Proteins in human mid-gestation amniotic fluid after removal of abundant serum proteins [1-320 of 960]

Amniotic fluid was collected at 20–23 weeks of gestation from women with primary cytomegalovirus infection, during routine testing for fetal infection. The fetuses were either infected with severe disease, infected but asymptomatic, or uninfected, and all three groups are combined here. Before analysis, each sample was passed over an affinity column that removes 14 abundant serum proteins, including albumin, immunoglobulins and transferrin. This lets less plentiful proteins be detected, but it also distorts their relative amounts.

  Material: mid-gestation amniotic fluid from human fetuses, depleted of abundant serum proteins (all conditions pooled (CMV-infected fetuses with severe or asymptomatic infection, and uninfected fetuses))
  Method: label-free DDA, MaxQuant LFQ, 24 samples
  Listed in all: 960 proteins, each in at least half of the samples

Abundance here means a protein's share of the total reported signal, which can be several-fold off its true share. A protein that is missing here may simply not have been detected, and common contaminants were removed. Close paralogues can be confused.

1. Vitamin D-binding protein (GC)  10%
2. Ceruloplasmin (CP)  7.4%
3. Fibronectin (FN1)  5.9%
4. Alpha-2-HS-glycoprotein (AHSG)  4.4%
5. Angiotensinogen (AGT)  4.2%
6. Hemopexin (HPX)  4%
7. Collagen alpha-1(I) chain (COL1A1)  3.9%
8. Lumican (LUM)  3.9%
9. Alpha-1B-glycoprotein (A1BG)  3.6%
10. Alpha-1-antichymotrypsin (SERPINA3)  2.7%
11. Beta-2-microglobulin (B2M)  1.7%
12. Protein AMBP (AMBP)  1.7%
13. Antithrombin-III (SERPINC1)  1.5%
14. Alpha-fetoprotein (AFP)  1.4%
15. Pigment epithelium-derived factor (SERPINF1)  1.3%
16. Transforming growth factor-beta-induced protein ig-h3 (TGFBI)  1.2%
17. Beta-2-glycoprotein 1 (APOH)  1.2%
18. Complement C4-A (C4A)  1.2%
19. Complement factor B (CFB)  1.1%
20. Plasminogen (PLG)  1.1%
21. Insulin-like growth factor-binding protein 1 (IGFBP1)  1.1%
22. Gelsolin (GSN)  1.1%
23. Inter-alpha-trypsin inhibitor heavy chain H4 (ITIH4)  1%
24. Afamin (AFM)  0.82%
25. Leucine-rich alpha-2-glycoprotein (LRG1)  0.78%
26. Basement membrane-specific heparan sulfate proteoglycan core protein (HSPG2)  0.76%
27. Apolipoprotein A-IV (APOA4)  0.76%
28. Glycodelin (PAEP)  0.71%
29. Bone marrow proteoglycan (PRG2)  0.65%
30. Vitronectin (VTN)  0.63%
31. Complement component C9 (C9)  0.6%
32. Zinc-alpha-2-glycoprotein (AZGP1)  0.59%
33. Collagen alpha-1(V) chain (COL5A1)  0.57%
34. Alpha-2-antiplasmin (SERPINF2)  0.56%
35. Complement C3 (C3)  0.55%
36. Kininogen-1 (KNG1)  0.54%
37. Clusterin (CLU)  0.5%
38. Retinol-binding protein 4 (RBP4)  0.47%
39. SPARC (SPARC)  0.47%
40. Collagen alpha-3(VI) chain (COL6A3)  0.46%
41. Histidine-rich glycoprotein (HRG)  0.42%
42. Prothrombin (F2)  0.38%
43. Complement factor H (CFH)  0.37%
44. IgGFc-binding protein (FCGBP)  0.37%
45. Prolactin (PRL)  0.36%
46. Fibulin-1 (FBLN1)  0.35%
47. Collagen alpha-1(VI) chain (COL6A1)  0.32%
48. Actin, cytoplasmic 1 (ACTB)  0.3%
49. Monocyte differentiation antigen CD14 (CD14)  0.29%
50. Inter-alpha-trypsin inhibitor heavy chain H1 (ITIH1)  0.29%
51. Inter-alpha-trypsin inhibitor heavy chain H2 (ITIH2)  0.28%
52. Collagen alpha-1(III) chain (COL3A1)  0.27%
53. Thrombospondin-1 (THBS1)  0.26%
54. Thyroxine-binding globulin (SERPINA7)  0.26%
55. N-acetylmuramoyl-L-alanine amidase (PGLYRP2)  0.25%
56. Coagulation factor XII (F12)  0.25%
57. EGF-containing fibulin-like extracellular matrix protein 1 (EFEMP1)  0.25%
58. Extracellular matrix protein 1 (ECM1)  0.24%
59. Heparin cofactor 2 (SERPIND1)  0.24%
60. Complement C2 (C2)  0.24%
61. Complement factor I (CFI)  0.23%
62. Diamine oxidase [copper-containing] (AOC1)  0.23%
63. Follistatin-related protein 1 (FSTL1)  0.22%
64. Nidogen-1 (NID1)  0.22%
65. Sex hormone-binding globulin (SHBG)  0.22%
66. Complement factor D (CFD)  0.21%
67. Osteopontin (SPP1)  0.2%
68. Vesicular integral-membrane protein VIP36 (LMAN2)  0.2%
69. Involucrin (IVL)  0.2%
70. Apolipoprotein A-II (APOA2)  0.19%
71. Calreticulin (CALR)  0.19%
72. Dystroglycan 1 (DAG1)  0.19%
73. Latent-transforming growth factor beta-binding protein 1 (LTBP1)  0.18%
74. Insulin-like growth factor-binding protein 2 (IGFBP2)  0.18%
75. Phospholipid transfer protein (PLTP)  0.17%
76. Collagen alpha-2(I) chain (COL1A2)  0.17%
77. Cystatin-C (CST3)  0.17%
78. Periostin (POSTN)  0.17%
79. Cartilage oligomeric matrix protein (COMP)  0.16%
80. Cystatin-B (CSTB)  0.16%
81. Nidogen-2 (NID2)  0.16%
82. Insulin-like growth factor-binding protein 3 (IGFBP3)  0.15%
83. Fibrinogen alpha chain (FGA)  0.15%
84. Protein disulfide-isomerase A3 (PDIA3)  0.15%
85. Complement component C7 (C7)  0.15%
86. WAP four-disulfide core domain protein 2 (WFDC2)  0.14%
87. Metalloproteinase inhibitor 1 (TIMP1)  0.13%
88. Complement C5 (C5)  0.13%
89. Plastin-2 (LCP1)  0.13%
90. Insulin-like growth factor-binding protein 4 (IGFBP4)  0.13%
91. Fetuin-B (FETUB)  0.12%
92. Agrin (AGRN)  0.12%
93. Scavenger receptor cysteine-rich domain-containing protein DMBT1 (DMBT1)  0.12%
94. Complement component C6 (C6)  0.12%
95. 14-3-3 protein zeta/delta (YWHAZ)  0.12%
96. Vascular endothelial growth factor receptor 1 (FLT1)  0.12%
97. Ganglioside GM2 activator (GM2A)  0.12%
98. Tenascin-X (TNXB)  0.12%
99. Serine protease inhibitor Kazal-type 5 (SPINK5)  0.12%
100. Insulin-like growth factor-binding protein 7 (IGFBP7)  0.12%
101. Scavenger receptor cysteine-rich type 1 protein M130 (CD163)  0.12%
102. Complement component C8 beta chain (C8B)  0.11%
103. Kallistatin (SERPINA4)  0.11%
104. Mesothelin (MSLN)  0.11%
105. CCN family member 3 (CCN3)  0.11%
106. A disintegrin and metalloproteinase with thrombospondin motifs 1 (ADAMTS1)  0.1%
107. Procollagen C-endopeptidase enhancer 1 (PCOLCE)  0.1%
108. Cystatin-M (CST6)  0.1%
109. Alpha-2-macroglobulin-like protein 1 (A2ML1)  0.1%
110. Sulfhydryl oxidase 1 (QSOX1)  0.1%
111. Alpha-actinin-4 (ACTN4)  0.099%
112. Tetranectin (CLEC3B)  0.099%
113. Ribonuclease pancreatic (RNASE1)  0.096%
114. Prostaglandin-H2 D-isomerase (PTGDS)  0.093%
115. Collectin-12 (COLEC12)  0.093%
116. Vasorin (VASN)  0.092%
117. Hemoglobin subunit alpha (HBA1)  0.089%
118. NPC intracellular cholesterol transporter 2 (NPC2)  0.088%
119. Mucin-5B (MUC5B)  0.088%
120. Nucleolar pre-ribosomal-associated protein 1 (URB1)  0.087%
121. Aminopeptidase N (ANPEP)  0.085%
122. Insulin-like growth factor-binding protein complex acid labile subunit (IGFALS)  0.084%
123. Plasminogen activator inhibitor 1 (SERPINE1)  0.083%
124. Vitamin K-dependent protein S (PROS1)  0.082%
125. Immunoglobulin superfamily containing leucine-rich repeat protein (ISLR)  0.08%
126. Endosialin (CD248)  0.08%
127. Cadherin-1 (CDH1)  0.077%
128. Chorionic somatomammotropin hormone 2 (CSH2/CSH1)  0.075%
129. Plasma protease C1 inhibitor (SERPING1)  0.075%
130. Collagen alpha-1(XII) chain (COL12A1)  0.074%
131. 72 kDa type IV collagenase (MMP2)  0.072%
132. Target of Nesh-SH3 (ABI3BP)  0.071%
133. Protein delta homolog 1 (DLK1)  0.071%
134. Superoxide dismutase [Cu-Zn] (SOD1)  0.071%
135. Complement component C8 gamma chain (C8G)  0.07%
136. Autotaxin (ENPP2)  0.07%
137. Interleukin-1 receptor-like 1 (IL1RL1)  0.067%
138. Cadherin-11 (CDH11)  0.066%
139. Galectin-3-binding protein (LGALS3BP)  0.065%
140. Cadherin-13 (CDH13)  0.064%
141. Complement component C8 alpha chain (C8A)  0.063%
142. Complement factor H-related protein 1 (CFHR1)  0.061%
143. 14-3-3 protein epsilon (YWHAE)  0.061%
144. Pregnancy-specific beta-1-glycoprotein 1 (PSG1)  0.059%
145. Decorin (DCN)  0.058%
146. Neutrophil gelatinase-associated lipocalin (LCN2)  0.058%
147. Protein disulfide-isomerase (P4HB)  0.056%
148. Complement C4-B (C4B)  0.055%
149. Annexin A1 (ANXA1)  0.054%
150. Prosaposin (PSAP)  0.054%
151. Cornulin (CRNN)  0.053%
152. Factor VII-activating protease (HABP2)  0.052%
153. Intercellular adhesion molecule 1 (ICAM1)  0.052%
154. Calmodulin-3 (CALM3/CALM2/CALM1)  0.052%
155. Fibulin-2 (FBLN2)  0.051%
156. Pappalysin-2 (PAPPA2)  0.051%
157. Peptidase inhibitor 16 (PI16)  0.05%
158. Thymosin beta-4 (TMSB4X)  0.049%
159. Mucin-5AC (MUC5AC)  0.049%
160. Uteroglobin (SCGB1A1)  0.048%
161. Protein FAM3C (FAM3C)  0.047%
162. Fibrillin-1 (FBN1)  0.047%
163. Hemoglobin subunit gamma-2 (HBG2)  0.046%
164. Extracellular superoxide dismutase [Cu-Zn] (SOD3)  0.046%
165. Tenascin (TNC)  0.043%
166. Palmitoleoyl-protein carboxylesterase NOTUM (NOTUM)  0.043%
167. Calcium-activated chloride channel regulator 1 (CLCA1)  0.043%
168. Desmocollin-2 (DSC2)  0.043%
169. Biotinidase (BTD)  0.042%, seen in 23 of 24
170. Ubiquitin-ribosomal protein eL40 fusion protein (UBA52/RPS27A/UBB/…)  0.042%
171. Corticosteroid-binding globulin (SERPINA6)  0.041%
172. Vascular cell adhesion protein 1 (VCAM1)  0.041%
173. Annexin A2 (ANXA2/ANXA2P2)  0.04%
174. Laminin subunit gamma-1 (LAMC1)  0.04%
175. Mimecan (OGN)  0.04%
176. Carboxypeptidase B2 (CPB2)  0.04%
177. Collagen alpha-1(XV) chain (COL15A1)  0.039%
178. Thy-1 membrane glycoprotein (THY1)  0.038%
179. Isthmin-2 (ISM2)  0.038%
180. SPARC-like protein 1 (SPARCL1)  0.037%
181. Prelamin-A/C (LMNA)  0.037%
182. Interleukin-1 receptor type 2 (IL1R2)  0.037%
183. Polymeric immunoglobulin receptor (PIGR)  0.036%
184. Insulin-like growth factor-binding protein 5 (IGFBP5)  0.036%
185. Protein S100-A6 (S100A6)  0.036%
186. Laminin subunit beta-1 (LAMB1)  0.036%
187. Golgi membrane protein 1 (GOLM1)  0.035%
188. Chondroitin sulfate proteoglycan 4 (CSPG4)  0.034%
189. 14-3-3 protein sigma (SFN)  0.034%
190. Latent-transforming growth factor beta-binding protein 2 (LTBP2)  0.033%
191. Heat shock protein HSP 90-alpha (HSP90AA1)  0.033%
192. Fibrinogen gamma chain (FGG)  0.032%
193. Vimentin (VIM)  0.032%
194. Meprin A subunit alpha (MEP1A)  0.032%
195. Thioredoxin (TXN)  0.032%
196. Insulin-like growth factor 2 (IGF2)  0.032%
197. Desmoglein-2 (DSG2)  0.031%
198. Endoplasmic reticulum chaperone BiP (HSPA5)  0.031%
199. Carbonic anhydrase 1 (CA1)  0.031%
200. Vinculin (VCL)  0.031%
201. Inter-alpha-trypsin inhibitor heavy chain H3 (ITIH3)  0.031%
202. Chromogranin-A (CHGA)  0.031%
203. Macrophage colony-stimulating factor 1 receptor (CSF1R)  0.03%
204. Fibrinogen beta chain (FGB)  0.03%
205. Keratin, type II cytoskeletal 8 (KRT8)  0.03%
206. Coactosin-like protein (COTL1)  0.03%
207. Phosphoinositide-3-kinase-interacting protein 1 (PIK3IP1)  0.029%
208. Spondin-1 (SPON1)  0.029%
209. Endothelial protein C receptor (PROCR)  0.029%
210. Calsyntenin-1 (CLSTN1)  0.029%
211. Profilin-1 (PFN1)  0.028%
212. Angiopoietin-related protein 2 (ANGPTL2)  0.028%
213. Laminin subunit alpha-2 (LAMA2)  0.028%
214. Trefoil factor 3 (TFF3)  0.028%
215. Prostasin (PRSS8)  0.027%
216. Anthrax toxin receptor 1 (ANTXR1)  0.027%
217. Plasma kallikrein (KLKB1)  0.027%
218. Plasma serine protease inhibitor (SERPINA5)  0.027%
219. Attractin (ATRN)  0.026%
220. Myosin-9 (MYH9)  0.026%
221. Follistatin-related protein 3 (FSTL3)  0.026%
222. Phosphatidylethanolamine-binding protein 1 (PEBP1)  0.026%
223. Ezrin (EZR)  0.026%
224. Glutathione S-transferase P (GSTP1)  0.026%
225. Albumin (ALB)  0.026%
226. Periplakin (PPL)  0.026%
227. Collagen alpha-2(VI) chain (COL6A2)  0.026%
228. Glia-derived nexin (SERPINE2)  0.026%
229. Coagulation factor X (F10)  0.026%
230. Hemoglobin subunit beta (HBB)  0.025%
231. Laminin subunit alpha-3 (LAMA3)  0.025%
232. Metalloproteinase inhibitor 2 (TIMP2)  0.025%
233. Fructose-bisphosphate aldolase A (ALDOA)  0.024%
234. Matrilin-3 (MATN3)  0.024%
235. Kunitz-type protease inhibitor 1 (SPINT1)  0.024%
236. Collagen alpha-2(V) chain (COL5A2)  0.023%
237. Nucleobindin-1 (NUCB1)  0.023%
238. Integral membrane protein 2B (ITM2B)  0.023%, seen in 23 of 24
239. Transthyretin (TTR)  0.023%
240. V-set and immunoglobulin domain-containing protein 4 (VSIG4)  0.023%
241. Tropomyosin alpha-4 chain (TPM4)  0.022%
242. Leukocyte elastase inhibitor (SERPINB1)  0.022%
243. Stanniocalcin-2 (STC2)  0.022%
244. Dickkopf-related protein 3 (DKK3)  0.022%
245. EMILIN-2 (EMILIN2)  0.021%
246. Latent-transforming growth factor beta-binding protein 4 (LTBP4)  0.021%
247. CD59 glycoprotein (CD59)  0.021%
248. Plastin-3 (PLS3)  0.021%
249. Complement factor H-related protein 2 (CFHR2)  0.021%
250. Beta-Ala-His dipeptidase (CNDP1)  0.02%
251. Glucosidase 2 subunit beta (PRKCSH)  0.02%
252. Keratin, type I cytoskeletal 19 (KRT19)  0.02%
253. Endoplasmin (HSP90B1)  0.02%
254. Twisted gastrulation protein homolog 1 (TWSG1)  0.02%
255. Acyl-CoA-binding protein (DBI)  0.02%
256. Filamin-C (FLNC)  0.02%, seen in 21 of 24
257. ADAMTS-like protein 4 (ADAMTSL4)  0.02%
258. Carboxypeptidase M (CPM)  0.02%, seen in 23 of 24
259. Hepatocyte growth factor-like protein (MST1/MST1L)  0.02%
260. Complement C1r subcomponent (C1R)  0.019%
261. Di-N-acetylchitobiase (CTBS)  0.019%
262. Mannosyl-oligosaccharide 1,2-alpha-mannosidase IA (MAN1A1)  0.019%
263. Nectin-2 (NECTIN2)  0.019%
264. Fibromodulin (FMOD)  0.019%
265. CCN family member 2 (CCN2)  0.019%
266. Actin, alpha skeletal muscle (ACTA1/ACTC1/ACTG2/…)  0.019%
267. Envelope protein UL78 (UL78) from Human cytomegalovirus  0.018%, seen in 22 of 24
268. Collagen alpha-1(XVIII) chain (COL18A1)  0.018%
269. Lymphatic vessel endothelial hyaluronic acid receptor 1 (LYVE1)  0.018%
270. Pregnancy-specific beta-1-glycoprotein 2 (PSG2)  0.018%
271. Dipeptidyl peptidase 4 (DPP4)  0.018%
272. Selenoprotein P (SELENOP)  0.018%
273. Secreted and transmembrane protein 1 (SECTM1)  0.018%
274. L-selectin (SELL)  0.018%
275. Plasminogen activator inhibitor 2 (SERPINB2)  0.018%
276. Phosphoglycerate kinase 1 (PGK1)  0.017%
277. Sushi domain-containing protein 5 (SUSD5)  0.017%
278. Complement C1r subcomponent-like protein (C1RL)  0.017%
279. Coagulation factor IX (F9)  0.017%
280. Ephrin-B1 (EFNB1)  0.017%
281. Coagulation factor XIII B chain (F13B)  0.017%
282. Protein shisa-5 (SHISA5)  0.017%, seen in 23 of 24
283. Matrix remodeling-associated protein 8 (MXRA8)  0.017%
284. SH3 domain-binding glutamic acid-rich-like protein 3 (SH3BGRL3)  0.017%
285. CD109 antigen (CD109)  0.017%
286. Matrilin-2 (MATN2)  0.017%
287. Growth arrest-specific protein 6 (GAS6)  0.016%
288. Signal peptide, CUB and EGF-like domain-containing protein 2 (SCUBE2)  0.016%
289. Protein-lysine 6-oxidase (LOX)  0.016%, seen in 23 of 24
290. Transforming growth factor beta receptor type 3 (TGFBR3)  0.016%
291. Neudesin (NENF)  0.016%
292. Cystatin-SA (CST2)  0.015%
293. Inactive tyrosine-protein kinase 7 (PTK7)  0.015%
294. Spectrin alpha chain, non-erythrocytic 1 (SPTAN1)  0.015%
295. Sucrase-isomaltase, intestinal (SI)  0.015%, seen in 22 of 24
296. Peroxiredoxin-2 (PRDX2)  0.015%
297. Heat shock cognate 71 kDa protein (HSPA8)  0.015%
298. Cathepsin Z (CTSZ)  0.015%, seen in 23 of 24
299. Ephrin type-B receptor 4 (EPHB4)  0.015%
300. 14-3-3 protein gamma (YWHAG)  0.015%
301. Transgelin (TAGLN)  0.014%
302. Dipeptidyl peptidase 1 (CTSC)  0.014%
303. Fibrillin-2 (FBN2)  0.014%
304. ADP-ribosyl cyclase/cyclic ADP-ribose hydrolase 2 (BST1)  0.014%
305. Semaphorin-7A (SEMA7A)  0.014%
306. Titin (TTN)  0.014%
307. Cathepsin B (CTSB)  0.014%
308. Cadherin-15 (CDH15)  0.014%
309. Fatty acid-binding protein 5 (FABP5)  0.014%
310. Leukotriene A-4 hydrolase (LTA4H)  0.014%
311. Rab GDP dissociation inhibitor beta (GDI2)  0.014%
312. Complement decay-accelerating factor (CD55)  0.014%
313. Glutathione peroxidase 3 (GPX3)  0.013%
314. L-lactate dehydrogenase B chain (LDHB)  0.013%
315. CD44 antigen (CD44)  0.013%
316. Tyrosine-protein kinase receptor UFO (AXL)  0.013%
317. Interleukin-1 receptor accessory protein (IL1RAP)  0.013%
318. Rho GDP-dissociation inhibitor 1 (ARHGDIA)  0.013%
319. Serpin B13 (SERPINB13)  0.013%
320. Collagen alpha-1(XI) chain (COL11A1)  0.013%

Values are each protein's share of the total protein signal, not absolute amounts. Plasma-type carrier and protease-inhibitor proteins such as vitamin D-binding protein, ceruloplasmin, fetuin-A and hemopexin lead the list, while albumin ranks low because the column removes it. Pregnancy-specific proteins are prominent: alpha-fetoprotein comes from the fetus, and IGFBP1, glycodelin and prolactin are made largely by the decidua. Bone marrow proteoglycan (PRG2) is also prominent and is made in abundance by the placenta. Extracellular matrix proteins such as fibronectin, lumican and type I collagen are also abundant, consistent with contributions from fetal membranes and fetal tissues.